Title: Dmel\CG9903, P3 protein, Drosophila melanogaster

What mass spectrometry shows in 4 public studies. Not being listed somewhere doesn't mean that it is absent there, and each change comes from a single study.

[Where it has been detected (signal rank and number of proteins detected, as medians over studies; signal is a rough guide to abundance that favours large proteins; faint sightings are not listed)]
midgut; #520 of 2400 (1 study)
prepupa; #3400 of 6900 (1 study)

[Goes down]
P. entomophila infection (16 h) vs uninfected [dissected guts of adult male Drosophila melanogaster]: 2.1x (n=5)
P. entomophila infection (16 h) vs uninfected [dissected guts of adult female Drosophila melanogaster]: 1.9x (n=5)
POLγ exonuclease-deficient mtDNA mutator vs tamas wild-type control [whole third instar Drosophila melanogaster larvae]: 1.6x (n=4)